Small polar metabolites in the skeletal muscle of adult zebrafish raised in autoclaved water

Trunk skeletal muscle was dissected from control adult zebrafish housed in autoclaved facility water, in a study of the systemic metabolic effects of gut microbiota depletion. Samples were ground frozen, extracted with cold methanol, acetonitrile and water, and measured by HILIC LC-MS in negative ion mode.

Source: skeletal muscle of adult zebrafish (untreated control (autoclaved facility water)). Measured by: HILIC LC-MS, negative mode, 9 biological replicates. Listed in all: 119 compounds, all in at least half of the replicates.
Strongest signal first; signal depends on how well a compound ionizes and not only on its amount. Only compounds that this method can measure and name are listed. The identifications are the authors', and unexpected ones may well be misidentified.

{"rank": 1, "compound": "Taurine"}
{"rank": 2, "compound": "Lactic acid"}
{"rank": 3, "compound": "Alanine"}
{"rank": 4, "compound": "Glutamic acid"}
{"rank": 5, "compound": "Malic acid"}
{"rank": 6, "compound": "N-Acetylaspartic acid"}
{"rank": 7, "compound": "Citric acid"}
{"rank": 8, "compound": "Aspartic acid"}
{"rank": 9, "compound": "Leucine"}
{"rank": 10, "compound": "Glutathione"}
{"rank": 11, "compound": "Histidine"}
{"rank": 12, "compound": "Glycerol 3-phosphate"}
{"rank": 13, "compound": "beta-Glycerophosphoric acid"}
{"rank": 14, "compound": "Isoleucine"}
{"rank": 15, "compound": "Citramalic acid"}
{"rank": 16, "compound": "2-Hydroxyglutaric acid"}
{"rank": 17, "compound": "Pyroglutamic acid"}
{"rank": 18, "compound": "Valine"}
{"rank": 19, "compound": "Phenylalanine"}
{"rank": 20, "compound": "Uric acid"}
{"rank": 21, "compound": "2-Hydroxybutyric acid"}
{"rank": 22, "compound": "Fumaric acid"}
{"rank": 23, "compound": "Serine"}
{"rank": 24, "compound": "Pantothenic acid"}
{"rank": 25, "compound": "Asparagine"}
{"rank": 26, "compound": "Phosphoethanolamine"}
{"rank": 27, "compound": "Threonine"}
{"rank": 28, "compound": "Allothreonine"}
{"rank": 29, "compound": "Isocitric acid"}
{"rank": 30, "compound": "2-Oxoglutaric acid"}
{"rank": 31, "compound": "Succinic acid"}
{"rank": 32, "compound": "Oxalic acid"}
{"rank": 33, "compound": "Methylmalonic acid"}
{"rank": 34, "compound": "Hexose phosphate"}
{"rank": 35, "compound": "2-Phosphoglyceric acid"}
{"rank": 36, "compound": "3-Phosphoglyceric acid"}
{"rank": 37, "compound": "Aminoisobutyric acid"}
{"rank": 38, "compound": "GABA"}
{"rank": 39, "compound": "Galactose 1-phosphate"}
{"rank": 40, "compound": "Mannose 6-phosphate"}
{"rank": 41, "compound": "ADP"}
{"rank": 42, "compound": "Tyrosine"}
{"rank": 43, "compound": "Xanthine"}
{"rank": 44, "compound": "IMP"}
{"rank": 45, "compound": "3-Dehydroshikimic acid"}
{"rank": 46, "compound": "Proline"}
{"rank": 47, "compound": "Methionine"}
{"rank": 48, "compound": "Tryptophan"}
{"rank": 49, "compound": "Triose phosphate"}
{"rank": 50, "compound": "Benzoic acid"}
{"rank": 51, "compound": "3-Hydroxybenzaldehyde"}
{"rank": 52, "compound": "4-Hydroxybenzaldehyde"}
{"rank": 53, "compound": "Maleic acid"}
{"rank": 54, "compound": "Glycine"}
{"rank": 55, "compound": "Glycerol"}
{"rank": 56, "compound": "Phosphoenolpyruvic acid"}
{"rank": 57, "compound": "N-Acetylneuraminic acid"}
{"rank": 58, "compound": "Itaconic acid"}
{"rank": 59, "compound": "Homovanillic acid or Hydroxyphenyllactic acid"}
{"rank": 60, "compound": "UDP-N-acetylhexosamine"}
{"rank": 61, "compound": "Sorbitol"}
{"rank": 62, "compound": "Galactitol"}
{"rank": 63, "compound": "myo-Inositol"}
{"rank": 64, "compound": "Uracil"}
{"rank": 65, "compound": "2-Methoxyethanol"}
{"rank": 66, "compound": "Gluconic acid"}
{"rank": 67, "compound": "Glucose"}
{"rank": 68, "compound": "Uridine"}
{"rank": 69, "compound": "Arginine"}
{"rank": 70, "compound": "Fructose"}
{"rank": 71, "compound": "Nicotinamide"}
{"rank": 72, "compound": "Methylglyoxal"}
{"rank": 73, "compound": "Acrylic acid"}
{"rank": 74, "compound": "Lumichrome"}
{"rank": 75, "compound": "UDP-glucuronic acid"}
{"rank": 76, "compound": "N-Methylglutamic acid"}
{"rank": 77, "compound": "N-Formylglycine"}
{"rank": 78, "compound": "trans-Aconitic acid"}
{"rank": 79, "compound": "N-Acetylasparagine"}
{"rank": 80, "compound": "Ascorbic acid"}
{"rank": 81, "compound": "Arabinose"}
{"rank": 82, "compound": "Anserine"}
{"rank": 83, "compound": "Hypotaurine"}
{"rank": 84, "compound": "Xylitol"}
{"rank": 85, "compound": "3-Sulfinoalanine"}
{"rank": 86, "compound": "Arabitol"}
{"rank": 87, "compound": "Raffinose"}
{"rank": 88, "compound": "Lysine"}
{"rank": 89, "compound": "Thymine"}
{"rank": 90, "compound": "3,4-Dihydroxybenzoic acid"}
{"rank": 91, "compound": "Cellobiose"}
{"rank": 92, "compound": "Melibiose"}
{"rank": 93, "compound": "Tartaric acid"}
{"rank": 94, "compound": "Quinolinic acid"}
{"rank": 95, "compound": "Ribose 5-phosphate"}
{"rank": 96, "compound": "Azelaic acid"}
{"rank": 97, "compound": "3-(2-Hydroxyphenyl)propanoic acid"}
{"rank": 98, "compound": "2-Methylpropanal"}
{"rank": 99, "compound": "Maltose"}
{"rank": 100, "compound": "Glucaric acid"}
{"rank": 101, "compound": "Erythritol"}
{"rank": 102, "compound": "Threitol"}
{"rank": 103, "compound": "CDP-Ethanolamine"}
{"rank": 104, "compound": "3-Methoxy-4-hydroxyphenylglycol"}
{"rank": 105, "compound": "Mevalonic acid"}
{"rank": 106, "compound": "Sucrose"}
{"rank": 107, "compound": "CMP"}
{"rank": 108, "compound": "Stachyose"}
{"rank": 109, "compound": "N6-Isopentenyladenine"}
{"rank": 110, "compound": "AMP"}
{"rank": 111, "compound": "3-Hydroxybenzoic acid"}
{"rank": 112, "compound": "Ornithine"}
{"rank": 113, "compound": "S-Adenosylhomocysteine"}
{"rank": 114, "compound": "N-Acetylphenylalanine"}
{"rank": 115, "compound": "Dihydrouracil"}
{"rank": 116, "compound": "2-Hydroxy-4-(methylthio)butyric acid"}
{"rank": 117, "compound": "Gluconolactone"}
{"rank": 118, "compound": "N-Acetylleucine"}
{"rank": 119, "compound": "Psicose"}

Taurine dominates the list. Lactate and alanine, both products of glycolytic muscle metabolism, come next. Histidine ranks higher than in most tissues, consistent with the histidine-rich muscle typical of fish.